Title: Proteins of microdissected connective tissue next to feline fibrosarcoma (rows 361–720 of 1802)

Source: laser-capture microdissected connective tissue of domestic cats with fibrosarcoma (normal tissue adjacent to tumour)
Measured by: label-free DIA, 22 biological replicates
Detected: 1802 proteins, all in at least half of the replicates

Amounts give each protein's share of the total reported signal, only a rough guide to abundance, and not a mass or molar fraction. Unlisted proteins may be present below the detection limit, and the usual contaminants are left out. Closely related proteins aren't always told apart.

361. EHD2 (EH domain containing 2); 0.043%
362. GNG10 (Guanine nucleotide-binding protein subunit gamma); 0.043%, found in 16 of 22
363. ITIH2 (Inter-alpha-trypsin inhibitor heavy chain 2); 0.043%
364. A0A5F5Y223 (Sushi domain-containing protein); 0.042%, found in 21 of 22
365. RPS3A (Small ribosomal subunit protein eS1); 0.042%
366. M3XG22 (Ig-like domain-containing protein); 0.042%
367. RPLP0 (60S acidic ribosomal protein P0); 0.042%
368. RPS17 (Small ribosomal subunit protein eS17); 0.042%, found in 18 of 22
369. AGT (Angiotensinogen); 0.042%
370. RAB7A (RAB7A, member RAS oncogene family); 0.042%
371. CD276 (CD276 molecule); 0.042%, found in 15 of 22
372. FABP5 (Fatty acid binding protein 5); 0.042%, found in 14 of 22
373. MYH11 (Myosin heavy chain 11); 0.041%
374. F10 (Coagulation factor X); 0.041%, found in 16 of 22
375. CFL1 (Cofilin 1); 0.041%
376. UBQLN1 (Ubiquilin 1); 0.041%, found in 14 of 22
377. H6PD (Hexose-6-phosphate dehydrogenase/glucose 1-dehydrogenase); 0.041%, found in 20 of 22
378. SF3B1 (Splicing factor 3b subunit 1); 0.041%
379. RCN1 (Reticulocalbin 1); 0.041%
380. RPS9 (40S ribosomal protein S9); 0.041%
381. CBR3 (Carbonyl reductase (NADPH)); 0.04%
382. HPGDS (Hematopoietic prostaglandin D synthase); 0.04%, found in 19 of 22
383. PPL (Periplakin); 0.04%
384. CP (Ceruloplasmin); 0.04%
385. RALA (RAS like proto-onco A); 0.04%, found in 19 of 22
386. CRP (Pentraxin family member); 0.04%
387. LRG1 (Leucine rich alpha-2-glycoprotein 1); 0.04%, found in 21 of 22
388. SPTAN1 (Spectrin alpha, non-erythrocytic 1); 0.04%
389. MYH14 (Myosin heavy chain 14); 0.04%, found in 13 of 22
390. PDIA3 (Protein disulfide-isomerase); 0.04%
391. SSC5D (Scavenger receptor cysteine rich family member with 5 domains); 0.04%, found in 21 of 22
392. SUMO2 (Ubiquitin-like domain-containing protein); 0.04%, found in 16 of 22
393. ACE (Angiotensin-converting enzyme); 0.04%, found in 20 of 22
394. LOC101093299 (NAC-A/B domain-containing protein); 0.039%, found in 13 of 22
395. SORD (Sorbitol dehydrogenase); 0.039%, found in 20 of 22
396. SNRPG (Small nuclear ribonucleoprotein G); 0.039%, found in 18 of 22
397. HNRNPA3 (Heteroous nuclear ribonucleoprotein A3); 0.039%, found in 21 of 22
398. LASP1 (LIM and SH3 domain protein 1); 0.039%
399. PPOX (Protoporphyrinogen oxidase); 0.039%
400. CPT1A (carnitine O-palmitoyltransferase); 0.039%, found in 17 of 22
401. CAPZA1 (F-actin-capping protein subunit alpha); 0.039%
402. SNCA (Alpha-synuclein); 0.039%, found in 17 of 22
403. ARL6IP5 (PRA1 family protein); 0.039%, found in 19 of 22
404. SEPTIN2 (Septin); 0.038%
405. C9 (Complement C9); 0.038%
406. CTSD (Cathepsin D); 0.038%
407. FAHD2A (Fumarylacetoacetate hydrolase domain containing 2A); 0.038%, found in 18 of 22
408. ANXA11 (Annexin); 0.038%
409. ADD3 (Adducin 3); 0.038%
410. HSPA8 (Heat shock protein family A (Hsp70) member 8); 0.038%
411. M3W8Q7 (glutamate dehydrogenase); 0.038%, found in 21 of 22
412. RPS4X (Small ribosomal subunit protein eS4); 0.038%
413. RAB27B (RAB27B, member RAS onco family); 0.038%, found in 15 of 22
414. NPM1 (Nucleophosmin); 0.038%
415. KCTD12 (Potassium channel tetramerization domain containing 12); 0.038%
416. SEPHS1 (selenide, water dikinase); 0.038%, found in 18 of 22
417. DSG1 (Desmoglein 1); 0.037%, found in 16 of 22
418. MYO1C (Myosin IC); 0.037%
419. CUTA (CutA divalent cation tolerance homolog); 0.037%, found in 20 of 22
420. SIDT2 (Transgelin); 0.037%
421. EFEMP1 (EGF containing fibulin extracellular matrix protein 1); 0.037%, found in 21 of 22
422. SNTB2 (Syntrophin beta 2); 0.037%
423. CTBP1 (C-terminal binding protein 1); 0.037%, found in 20 of 22
424. DYNLL2 (Dynein light chain); 0.037%, found in 16 of 22
425. RAB8B (RAB8B, member RAS onco family); 0.037%, found in 19 of 22
426. PTGFRN (Prostaglandin F2 receptor inhibitor); 0.037%
427. A0A5F5XKA4 (Anaphylatoxin-like domain-containing protein); 0.037%, found in 21 of 22
428. B4GALT1 (Beta-1,4-galactosyltransferase); 0.037%, found in 17 of 22
429. SUPT16H (FACT complex subunit); 0.037%, found in 13 of 22
430. TUBA8 (Tubulin alpha chain); 0.036%, found in 16 of 22
431. GSTO1 (Glutathione S-transferase omega); 0.036%
432. H1-4 (H1.4 linker histone, cluster member); 0.036%
433. A0A337S3R0 (Sushi domain-containing protein); 0.036%
434. CDC42 (Cell division control protein 42 homolog); 0.036%
435. RPS28 (40S ribosomal protein S28); 0.036%
436. EML2 (EMAP like 2); 0.036%, found in 20 of 22
437. LOC101081808 (Cytochrome c oxidase subunit 5A, mitochondrial); 0.036%, found in 18 of 22
438. STOM (Stomatin); 0.036%, found in 20 of 22
439. NAXD (ATP-dependent (S)-NAD(P)H-hydrate dehydratase); 0.036%
440. CAMK2A (calcium/calmodulin-dependent protein kinase); 0.036%, found in 20 of 22
441. P3H4 (Prolyl 3-hydroxylase family member 4 (inactive)); 0.036%
442. H1-10 (H1.10 linker histone); 0.036%
443. SERPINB10 (Serpin family B member 10); 0.036%
444. CPN2 (Carboxypeptidase N subunit 2); 0.035%, found in 21 of 22
445. LAMP1 (Lysosomal associated membrane protein 1); 0.035%, found in 21 of 22
446. LHPP (Phospholysine phosphohistidine inorganic pyrophosphate phosphatase); 0.035%, found in 21 of 22
447. CSRP1 (Cysteine and glycine rich protein 1); 0.035%
448. FGB (Fibrinogen beta chain); 0.035%
449. ANXA4 (Annexin); 0.035%
450. A0A337SCP2 (EF-hand domain-containing protein); 0.035%, found in 20 of 22
451. CPNE3 (Copine 3); 0.035%
452. SLIT3 (Slit guidance ligand 3); 0.035%, found in 18 of 22
453. ARL8B (ADP ribosylation factor like GTPase 8B); 0.035%
454. FMNL1 (Formin like 1); 0.035%, found in 20 of 22
455. GLO1 (Lactoylglutathione lyase); 0.035%
456. CAT (Catalase); 0.035%
457. LAMA5 (Laminin subunit alpha 5); 0.034%, found in 21 of 22
458. CTSG (Cathepsin G); 0.034%, found in 16 of 22
459. AEBP1 (AE binding protein 1); 0.034%
460. PDCD6 (Programmed cell death 6); 0.034%
461. DBT (Dihydrolipoamide acetyltransferase component of pyruvate dehydrogenase complex); 0.034%, found in 20 of 22
462. H1-5 (H1.5 linker histone, cluster member); 0.034%
463. CAPZA2 (Capping actin protein of muscle Z-line subunit alpha 2); 0.034%
464. DHDH (Dihydrodiol dehydrogenase); 0.034%, found in 17 of 22
465. DIS3 (DIS3 homolog, exosome endoribonuclease and 3'-5' exoribonuclease); 0.034%, found in 17 of 22
466. TKT (Transketolase); 0.034%
467. BAX (BCL2 associated X, apoptosis regulator); 0.033%, found in 19 of 22
468. RPS5 (Ribosomal protein S5); 0.033%
469. CHDH (Choline dehydrogenase); 0.033%, found in 19 of 22
470. GNG12 (Guanine nucleotide-binding protein subunit gamma); 0.033%
471. AARS1 (Alanine--tRNA ligase); 0.033%
472. M3XG57 (40S ribosomal protein S24); 0.033%, found in 20 of 22
473. ALDH7A1 (aldehyde dehydrogenase (NAD(+))); 0.033%, found in 18 of 22
474. RAB2A (RAB2A, member RAS onco family); 0.033%, found in 21 of 22
475. PCBP1 (Poly(rC) binding protein 1); 0.033%
476. SCCPDH (Saccharopine dehydrogenase (putative)); 0.033%, found in 18 of 22
477. PON1 (Paraoxonase); 0.033%
478. FTH1 (Ferritin); 0.033%
479. PAFAH1B2 (Platelet activating factor acetylhydrolase 1b catalytic subunit 2); 0.033%
480. HDGFL3 (HDGF like 3); 0.033%, found in 18 of 22
481. A0A337SDE6 (Uncharacterized protein); 0.033%, found in 18 of 22
482. TMEM109 (Transmembrane protein 109); 0.033%
483. A0A2I2U8P7 (Histone H2B); 0.033%
484. HS1BP3 (HCLS1 binding protein 3); 0.033%, found in 19 of 22
485. ALDH9A1 (Aldehyde dehydrogenase 9 family member A1); 0.032%
486. ALDH6A1 (Aldehyde dehydrogenase 6 family member A1); 0.032%
487. LAMA4 (Laminin subunit alpha 4); 0.032%
488. TAGLN2 (Transgelin); 0.032%
489. CLTC (Clathrin heavy chain); 0.032%
490. PABPN1 (Poly(A) binding protein nuclear 1); 0.032%, found in 21 of 22
491. COL14A1 (Collagen type XIV alpha 1 chain); 0.032%
492. RPL35A (60S ribosomal protein L35a); 0.032%, found in 18 of 22
493. SRPX2 (Sushi repeat containing protein X-linked 2); 0.032%, found in 19 of 22
494. WRN (DNA helicase); 0.032%, found in 17 of 22
495. DMRTC2 (40S ribosomal protein S19); 0.032%
496. LANCL1 (LanC like 1); 0.032%, found in 20 of 22
497. RPL32 (Ribosomal protein L32); 0.032%, found in 13 of 22
498. PTPRA (Receptor-type tyrosine-protein phosphatase alpha); 0.032%, found in 13 of 22
499. PLCD1 (Phosphoinositide phospholipase C); 0.032%, found in 20 of 22
500. LRP1 (LDL receptor related protein 1); 0.032%
501. LDHB (L-lactate dehydrogenase); 0.032%
502. TINAGL1 (Tubulointerstitial nephritis antigen like 1); 0.031%, found in 18 of 22
503. CORO1B (Coronin); 0.031%
504. ECI1 (Enoyl-CoA delta isomerase 1); 0.031%
505. DENND10 (DENN domain containing 10); 0.031%, found in 12 of 22
506. RRAS (RAS related); 0.031%
507. SLC25A4 (ADP/ATP translocase); 0.031%, found in 21 of 22
508. CCNY (Cyclin Y); 0.031%, found in 18 of 22
509. DSP (Desmoplakin); 0.031%
510. CDH13 (Cadherin 13); 0.031%, found in 21 of 22
511. PCBP2 (Poly(rC) binding protein 2); 0.031%
512. SSR4 (Translocon-associated protein subunit delta); 0.031%
513. GNAI2 (G protein subunit alpha i2); 0.031%
514. CALR (Calreticulin); 0.031%, found in 19 of 22
515. GDI2 (Rab GDP dissociation inhibitor); 0.031%
516. COL16A1 (Collagen type XVI alpha 1 chain); 0.031%, found in 14 of 22
517. PROS1 (Protein S); 0.031%, found in 18 of 22
518. DDOST (Dolichyl-diphosphooligosaccharide--protein glycosyltransferase 48 kDa subunit); 0.031%
519. PSAP (Prosaposin); 0.031%
520. IRF2BPL (Interferon regulatory factor 2 binding protein like); 0.031%, found in 19 of 22
521. LEMD2 (LEM domain nuclear envelope protein 2); 0.031%, found in 15 of 22
522. TPPP3 (Tubulin polymerization promoting protein family member 3); 0.031%, found in 21 of 22
523. CES5A (Carboxylic ester hydrolase); 0.031%
524. NDUFC2 (NADH dehydrogenase [ubiquinone] 1 subunit C2); 0.03%, found in 21 of 22
525. BCAT1 (Branched-chain-amino-acid aminotransferase); 0.03%, found in 16 of 22
526. FKBP1A (peptidylprolyl isomerase); 0.03%, found in 21 of 22
527. OPA1 (Dynamin-like 120 kDa protein, mitochondrial); 0.03%, found in 18 of 22
528. TMT1A (Methyltransferase like 7A); 0.03%, found in 18 of 22
529. HNRNPA2B1 (Heterogeneous nuclear ribonucleoproteins A2/B1); 0.03%
530. EIF4A2 (ATP-dependent RNA helicase); 0.03%, found in 20 of 22
531. A0A2I2UBL3 (Rho GDP dissociation inhibitor alpha); 0.03%
532. CIRBP (Cold-inducible RNA-binding protein); 0.03%, found in 19 of 22
533. SRI (Sorcin); 0.03%, found in 21 of 22
534. VPS18 (Vacuolar protein sorting-associated protein 18 homolog); 0.03%, found in 18 of 22
535. VCL (Vinculin); 0.03%
536. C1QBP (Complement component 1 Q subcomponent-binding protein, mitochondrial); 0.03%, found in 15 of 22
537. TRA2B (Transformer 2 beta homolog); 0.03%, found in 20 of 22
538. RPL23A (Ribosomal protein L23a); 0.03%, found in 21 of 22
539. ATP5MF (ATP synthase subunit f, mitochondrial); 0.029%, found in 20 of 22
540. RPS10 (Ribosomal protein S10); 0.029%
541. DLST (Dihydrolipoyllysine-residue succinyltransferase component of 2-oxoglutarate dehydrogenase complex, mitochondrial); 0.029%
542. RPL10 (Ribosomal protein L10e/L16 domain-containing protein); 0.029%, found in 16 of 22
543. SERPING1 (Serpin family G member 1); 0.029%
544. C6 (Complement component C6); 0.029%, found in 20 of 22
545. M3XFB8 (60S ribosomal protein L31); 0.029%
546. MDH1 (Malate dehydrogenase, cytoplasmic); 0.029%
547. COMMD2 (COMM domain containing 2); 0.029%, found in 12 of 22
548. IDH1 (Isocitrate dehydrogenase); 0.029%, found in 18 of 22
549. ANXA7 (Annexin); 0.029%
550. TEX10 (Testis expressed 10); 0.029%, found in 16 of 22
551. CAST (Calpastatin); 0.029%, found in 19 of 22
552. HGFAC (HGF activator); 0.029%, found in 18 of 22
553. RPS7 (Small ribosomal subunit protein eS7); 0.029%
554. HCLS1 (Hematopoietic cell-specific Lyn substrate 1); 0.029%, found in 14 of 22
555. MYL6 (Myosin light chain 6); 0.029%
556. PARK7 (protein deglycase); 0.029%
557. ABHD14B (Abhydrolase domain containing 14B); 0.029%
558. PTGR1 (Prostaglandin reductase 1); 0.029%, found in 20 of 22
559. VPS35 (Vacuolar protein sorting-associated protein 35); 0.029%
560. DPP7 (Dipeptidyl peptidase 7); 0.029%
561. FMOD (Fibromodulin); 0.029%, found in 21 of 22
562. CES2 (Carboxylic ester hydrolase); 0.029%
563. TUBAL3 (Tubulin alpha chain); 0.029%, found in 15 of 22
564. ESD (S-formylglutathione hydrolase); 0.029%
565. NPEPL1 (Aminopeptidase like 1); 0.029%, found in 17 of 22
566. F12 (Coagulation factor XII); 0.029%, found in 11 of 22
567. ITGB4 (Integrin beta); 0.029%, found in 20 of 22
568. LXN (Latexin); 0.029%, found in 20 of 22
569. RPL23 (60S ribosomal protein L23); 0.029%, found in 21 of 22
570. ITGB1 (Integrin beta); 0.028%
571. PRDX2 (Peroxiredoxin 2); 0.028%
572. YWHAQ (14-3-3 protein theta); 0.028%
573. ASAH1 (ceramidase); 0.028%
574. RPS18 (40S ribosomal protein S18); 0.028%
575. FKBP11 (peptidylprolyl isomerase); 0.028%, found in 18 of 22
576. ATP5F1A (ATP synthase subunit alpha); 0.028%
577. LOC101096658 (HMG box domain-containing protein); 0.028%, found in 18 of 22
578. PICALM (Phosphatidylinositol binding clathrin assembly protein); 0.028%, found in 21 of 22
579. A0A337S574 (Histone H2A/H2B/H3 domain-containing protein); 0.028%
580. SEC22B (Vesicle-trafficking protein SEC22b); 0.028%
581. HDGF (Heparin binding growth factor); 0.028%
582. OLFML3 (Olfactomedin like 3); 0.028%
583. MSN (Moesin); 0.028%
584. IDE (Insulin degrading enzyme); 0.028%
585. SCPEP1 (Carboxypeptidase); 0.028%, found in 19 of 22
586. MRC1 (Mannose receptor C-type 1); 0.028%
587. C2 (Complement C2); 0.028%, found in 21 of 22
588. NPEPPS (Aminopeptidase); 0.028%
589. RAP2B (Ras-related protein Rap-2); 0.028%
590. DPYSL3 (Dihydropyrimidinase like 3); 0.028%, found in 21 of 22
591. MYL9 (Myosin light chain 9); 0.027%, found in 15 of 22
592. SOD2 (Superoxide dismutase); 0.027%, found in 21 of 22
593. PSMB7 (Proteasome subunit beta); 0.027%, found in 14 of 22
594. RPS3 (40S ribosomal protein S3); 0.027%
595. C5 (Complement C5); 0.027%, found in 21 of 22
596. UBE2L3 (UBC core domain-containing protein); 0.027%
597. FLNA (Filamin A); 0.027%
598. SERPINH1 (Serpin H1); 0.027%
599. CTTN (Cortactin); 0.027%, found in 20 of 22
600. MT-CO2 (Cytochrome c oxidase subunit 2); 0.027%, found in 20 of 22
601. ATP5PD (ATP synthase subunit d, mitochondrial); 0.027%
602. RPS11 (40S ribosomal protein S11); 0.027%, found in 21 of 22
603. DLAT (Acetyltransferase component of pyruvate dehydrogenase complex); 0.027%
604. M3W2U4 (RRM domain-containing protein); 0.027%, found in 20 of 22
605. S100A6 (Protein S100); 0.027%
606. RPL7A (60S ribosomal protein L7a); 0.027%, found in 21 of 22
607. M3X3M9 (Glutaredoxin-1); 0.027%
608. TALDO1 (Transaldolase); 0.026%, found in 21 of 22
609. MRC2 (Mannose receptor C type 2); 0.026%
610. PFN1 (Profilin); 0.026%
611. PYCARD (PYD and CARD domain containing); 0.026%, found in 21 of 22
612. EEF1G (Elongation factor 1-gamma); 0.026%, found in 21 of 22
613. P4HB (Protein disulfide-isomerase); 0.026%
614. NDRG1 (N-myc downstream regulated 1); 0.026%, found in 20 of 22
615. MACROH2A1 (Core histone macro-H2A); 0.026%
616. DECR1 (2,4-dienoyl-CoA reductase 1); 0.026%, found in 20 of 22
617. PLCH1 (Phosphoinositide phospholipase C); 0.026%, found in 11 of 22
618. ARMC10 (Armadillo repeat containing 10); 0.026%, found in 17 of 22
619. MTPN (Myotrophin); 0.026%, found in 17 of 22
620. BLMH (Bleomycin hydrolase); 0.026%
621. ACTN1 (Actinin alpha 1); 0.026%
622. PLEC (Plectin); 0.026%
623. DAD1 (Dolichyl-diphosphooligosaccharide--protein glycosyltransferase subunit DAD1); 0.026%, found in 19 of 22
624. SYNE3 (Spectrin repeat containing nuclear envelope family member 3); 0.026%
625. LBP (Lipopolysaccharide-binding protein); 0.026%
626. CAVIN2 (Caveolae associated protein 2); 0.026%, found in 18 of 22
627. LRPAP1 (LDL receptor related protein associated protein 1); 0.026%
628. TUBB6 (Tubulin beta chain); 0.026%, found in 21 of 22
629. C1QB (Complement C1q B chain); 0.026%, found in 17 of 22
630. FASN (Fatty acid synthase); 0.026%
631. FCGRT (Fc gamma receptor and transporter); 0.025%
632. BAG3 (BAG cochaperone 3); 0.025%, found in 15 of 22
633. ITIH5 (Inter-alpha-trypsin inhibitor heavy chain 5); 0.025%, found in 20 of 22
634. SUB1 (Activated RNA polymerase II transcriptional coactivator p15); 0.025%, found in 21 of 22
635. TLN2 (Talin 2); 0.025%, found in 21 of 22
636. ISYNA1 (Inositol-3-phosphate synthase 1); 0.025%, found in 21 of 22
637. HINT1 (HIT domain-containing protein); 0.025%, found in 21 of 22
638. AKR1A1 (Aldo-keto reductase family 1 member A1); 0.025%
639. MAP4 (Microtubule-associated protein); 0.025%
640. GSTP1 (glutathione transferase); 0.025%
641. PPP1CA (Serine/threonine-protein phosphatase); 0.025%, found in 21 of 22
642. APOB (Apolipoprotein B); 0.025%
643. ITGA5 (Integrin subunit alpha 5); 0.025%, found in 20 of 22
644. APOD (Apolipoprotein D); 0.025%, found in 21 of 22
645. HNRNPH3 (Heterogeneous nuclear ribonucleoprotein H3); 0.025%
646. CNN1 (Calponin); 0.025%, found in 17 of 22
647. ANXA6 (Annexin); 0.025%
648. A0A337RZ59 (Translation elongation factor IF5A C-terminal domain-containing protein); 0.025%
649. CD1H11orf54 (Chromosome D1 C11orf54 homolog); 0.025%, found in 20 of 22
650. M3WE21 (60S ribosomal protein L38); 0.025%
651. PDGFRB (Platelet-derived growth factor receptor beta); 0.025%, found in 20 of 22
652. CRABP1 (Cellular retinoic acid binding protein 1); 0.025%, found in 15 of 22
653. APRT (Adenine phosphoribosyltransferase); 0.025%, found in 21 of 22
654. FBL (Fibrillarin); 0.025%, found in 21 of 22
655. CAPN1 (Calpain 1); 0.025%
656. RAP1B (small monomeric GTPase); 0.025%
657. PPIB (Peptidyl-prolyl cis-trans isomerase); 0.025%
658. CALU (Calumenin); 0.024%, found in 21 of 22
659. HNRNPU (Heteroous nuclear ribonucleoprotein U); 0.024%
660. MFGE8 (Milk fat globule EGF and factor V/VIII domain containing); 0.024%
661. SFXN3 (Sidoreflexin); 0.024%
662. CAVIN3 (Caveolae associated protein 3); 0.024%, found in 20 of 22
663. MAPK3 (Mitogen-activated protein kinase); 0.024%, found in 14 of 22
664. PLTP (Phospholipid transfer protein); 0.024%
665. FETUB (Fetuin B); 0.024%, found in 16 of 22
666. UBA1 (E1 ubiquitin-activating enzyme); 0.024%
667. LOC101082454 (Cell division control protein 42 homolog); 0.024%, found in 13 of 22
668. NPC1 (NPC intracellular cholesterol transporter 1); 0.024%
669. SERPINB1 (Serpin family B member 1); 0.024%
670. GPX1 (Glutathione peroxidase); 0.024%, found in 21 of 22
671. CAPZB (F-actin-capping protein subunit beta); 0.024%
672. RPL26 (Ribosomal protein L26); 0.024%
673. NEFM (Neurofilament medium chain); 0.024%, found in 19 of 22
674. ACAT1 (Acetyl-CoA acetyltransferase 1); 0.024%, found in 20 of 22
675. GPI (Glucose-6-phosphate isomerase); 0.024%
676. PYGB (Alpha-1,4 glucan phosphorylase); 0.024%
677. DNM1 (dynamin GTPase); 0.023%, found in 19 of 22
678. GM2A (Ganglioside GM2 activator); 0.023%, found in 11 of 22
679. SLC25A6 (ADP/ATP translocase); 0.023%, found in 20 of 22
680. FCGR2B (Ig-like domain-containing protein); 0.023%, found in 19 of 22
681. IMPA1 (Inositol-1-monophosphatase); 0.023%
682. RAD23B (UV excision repair protein RAD23); 0.023%, found in 19 of 22
683. UFM1 (Ubiquitin-fold modifier 1); 0.023%, found in 21 of 22
684. ACSS1 (Acetyl-coenzyme A synthetase); 0.023%, found in 19 of 22
685. ITGB5 (Integrin beta); 0.023%, found in 11 of 22
686. MMP2 (Matrix metallopeptidase 2); 0.023%
687. TGFBI (Transforming growth factor beta induced); 0.023%
688. SEPTIN8 (Septin 8); 0.023%, found in 21 of 22
689. YWHAZ (Tyrosine 3-monooxygenase/tryptophan 5-monooxygenase activation protein zeta); 0.023%
690. HNRNPAB (Heteroous nuclear ribonucleoprotein A/B); 0.023%
691. TRIM47 (Tripartite motif containing 47); 0.023%, found in 14 of 22
692. GNAI3 (G protein subunit alpha i3); 0.023%, found in 17 of 22
693. HNRNPH1 (Heteroous nuclear ribonucleoprotein H1); 0.023%
694. MVP (Major vault protein); 0.023%
695. A0A5F5XYI9 (ADP ribosylation factor 6); 0.023%, found in 17 of 22
696. ACTR3 (Actin related protein 3); 0.023%
697. TXNDC17 (Thioredoxin domain-containing protein 17); 0.023%, found in 21 of 22
698. TTC38 (Tetratricopeptide repeat protein 38); 0.023%, found in 21 of 22
699. SRSF1 (Serine/arginine-rich splicing factor 1); 0.023%
700. PPP3R1 (CB1 cannabinoid receptor-interacting protein 1); 0.023%, found in 18 of 22
701. ENO2 (phosphopyruvate hydratase); 0.023%, found in 21 of 22
702. CARHSP1 (Calcium regulated heat stable protein 1); 0.023%, found in 19 of 22
703. MMP14 (Matrix metalloproteinase-14); 0.023%, found in 20 of 22
704. HNRNPK (Heterogeneous nuclear ribonucleoprotein K); 0.023%
705. DNAJC13 (DnaJ heat shock protein family (Hsp40) member C13); 0.023%, found in 21 of 22
706. FAH (Fumarylacetoacetase); 0.023%, found in 20 of 22
707. TLN1 (Talin 1); 0.023%
708. HK1 (hexokinase); 0.023%, found in 21 of 22
709. FN1 (Fibronectin); 0.023%
710. LOC123385946 (UBC core domain-containing protein); 0.023%, found in 21 of 22
711. FUS (FUS RNA binding protein); 0.023%, found in 15 of 22
712. RPN2 (Dolichyl-diphosphooligosaccharide--protein glycosyltransferase subunit 2); 0.023%
713. HNRNPM (Heteroous nuclear ribonucleoprotein M); 0.023%
714. MDH2 (Malate dehydrogenase, mitochondrial); 0.023%
715. TMOD3 (Tropomodulin 3); 0.022%, found in 17 of 22
716. IQGAP1 (IQ motif containing GTPase activating protein 1); 0.022%
717. ATP6V0D1 (V-type proton ATPase subunit); 0.022%, found in 20 of 22
718. ACTN4 (Actinin alpha 4); 0.022%
719. EPS15L1 (Epidermal growth factor receptor pathway substrate 15 like 1); 0.022%, found in 18 of 22
720. TXNDC5 (protein disulfide-isomerase); 0.022%